**Lsp1gamma – Larval serum protein 1 gamma chain in Drosophila melanogaster**

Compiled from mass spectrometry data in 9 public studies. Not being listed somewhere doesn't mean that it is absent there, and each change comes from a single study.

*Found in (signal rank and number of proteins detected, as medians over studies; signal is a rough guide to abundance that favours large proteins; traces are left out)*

prepupa — rank 1 of 6900 (1 study)
larva — rank 10 of 5100 (2 studies, 5 to 14)
whole body — rank 33 of 1600 (2 studies, 15 to 51)
testis — rank 380 of 5700 (1 study)
midgut — rank 360 of 1400 (3 studies, 210 to 940)

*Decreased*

Lsp2 RNAi vs lacZ RNAi control [adult female Drosophila melanogaster at day 4]: 2.7-fold (n=6)
POLγ exonuclease-deficient mtDNA mutator vs tamas wild-type control [fat body of third instar Drosophila melanogaster larvae]: 1.5-fold (n=4)
Lsp2 knockdown vs control [Drosophila melanogaster prepupae]: 1.7-fold (n=6)

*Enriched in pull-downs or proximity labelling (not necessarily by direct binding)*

Golgi Mgat2-TurboID vs cytosolic V5-TurboID labeling [NeutrAvidin pull-downs of biotinylated proteins from fat body of Drosophila melanogaster larvae 6 h after wing imaginal disc ablation]: 15-fold (n=3)
ER BirA*G3-ER vs cytosolic V5-TurboID labeling [NeutrAvidin pull-downs of biotinylated proteins from fat body of Drosophila melanogaster larvae 6 h after wing imaginal disc ablation]: 11-fold (n=3)
Golgi Mgat2-TurboID vs lacZ without TurboID [NeutrAvidin pull-downs of biotinylated proteins from fat body of Drosophila melanogaster larvae 6 h after wing imaginal disc ablation]: 5.3-fold (n=3)
Golgi Mgat2-TurboID vs cytosolic V5-TurboID labeling [NeutrAvidin pull-downs of biotinylated proteins from fat body of Drosophila melanogaster larvae 0 h after wing imaginal disc ablation]: 14-fold (n=3); this study has 4 more such comparisons
Golgi Mgat2-TurboID vs lacZ control without TurboID [biotinylated proteins pulled down from larval hemolymph of Drosophila melanogaster expressing a biotin ligase in the fat body]: 39-fold (n=3)
Golgi Mgat2-TurboID vs cytosolic V5-TurboID [biotinylated proteins pulled down from larval hemolymph of Drosophila melanogaster expressing a biotin ligase in the fat body]: 66-fold (n=3)
ER BirA*G3-ER vs lacZ control without TurboID [biotinylated proteins pulled down from larval hemolymph of Drosophila melanogaster expressing a biotin ligase in the fat body]: 26-fold (n=3)